Ndufv3 (NADH dehydrogenase [ubiquinone] flavoprotein 3 mitochondrial isoform X1), Mesocricetus auratus

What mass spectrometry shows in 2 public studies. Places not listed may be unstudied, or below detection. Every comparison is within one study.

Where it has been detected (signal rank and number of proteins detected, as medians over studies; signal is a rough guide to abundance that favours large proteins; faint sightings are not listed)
- BHK-21 cells; no. 630 of 7000 (1 study)
- inferior colliculus; no. 1400 of 5000 (1 study)

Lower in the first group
- 4 °C cold exposure vs 37 °C [hamster BHK-21 fibroblast cells]: 1.3× (n=4)